Sirohydrochlorin ferrochelatase (sirB) in Bacillus subtilis

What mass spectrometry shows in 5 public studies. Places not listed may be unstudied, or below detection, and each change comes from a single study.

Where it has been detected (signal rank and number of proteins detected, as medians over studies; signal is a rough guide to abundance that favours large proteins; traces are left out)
- pellicle biofilm	#520 of 2500 (1 study)
- cultured cells	#860 of 1700 (4 studies, 680 to 1100)

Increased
- 60 min at 54 °C vs before heat shock, wild type — Bacillus subtilis cultures grown in LB medium at 37 °C — 2× (n=3)
- transition phase vs late exponential phase, wild type — Bacillus subtilis 168 cells grown in LB — 1.5× (n=4)

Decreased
- ymcA deletion vs wild type, late exponential phase — Bacillus subtilis 168 cells grown in LB — 2.1× (n=4)
- 20 h vs 8 h of biofilm growth — pellicle biofilm of Bacillus subtilis NCIB 3610 — 1.7× (n=3)
- 32 h vs 8 h of biofilm growth — pellicle biofilm of Bacillus subtilis NCIB 3610 — 2× (n=3)